**SPRP Cornifin in Sus scrofa [P35323]**

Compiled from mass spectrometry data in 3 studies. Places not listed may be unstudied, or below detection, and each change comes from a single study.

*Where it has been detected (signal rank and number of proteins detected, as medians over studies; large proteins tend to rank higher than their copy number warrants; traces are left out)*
* fermented sausage (Sus scrofa with Lactococcus lactis) — #1300 of 1900 (1 study)
* anterior pituitary cells — #3500 of 6400 (1 study)
* pancreas — #4600 of 6900 (1 study)